ARSB, arylsulfatase B, Equus caballus

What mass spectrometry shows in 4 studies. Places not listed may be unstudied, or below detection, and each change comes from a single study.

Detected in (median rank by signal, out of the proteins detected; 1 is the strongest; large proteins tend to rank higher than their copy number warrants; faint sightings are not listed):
  myofibroblasts; rank 1800 of 3200 (1 study)
  right atrium; rank 2200 of 3900 (2 studies, 1500 to 2800)
  left atrium; rank 2300 of 3800 (2 studies, 1700 to 2900)
  left ventricle; rank 2300 of 3600 (2 studies, 1600 to 3000)
  superficial digital flexor tendon; rank 2800 of 4600 (1 study)
  right ventricle; rank 3000 of 4600 (1 study)